## Danio rerio Histone deacetylase 1 (hdac1)

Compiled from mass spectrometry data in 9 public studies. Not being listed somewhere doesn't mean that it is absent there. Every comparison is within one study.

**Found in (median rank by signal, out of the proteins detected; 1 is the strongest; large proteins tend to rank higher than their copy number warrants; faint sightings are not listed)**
PAC2 cells [no. 550 of 6400 (1 study)]
embryo [no. 900 of 3800 (1 study)]
larval trunk [no. 1200 of 5700 (1 study)]
larva [no. 590 of 1300 (1 study)]
endothelial cells [no. 820 of 2000 (1 study)]
eye [no. 1300 of 2700 (1 study)]
atrium [no. 1900 of 5300 (1 study)]
ventricle [no. 2100 of 5000 (1 study)]
liver [no. 2300 of 5200 (1 study)]
sperm [no. 2300 of 4700 (1 study)]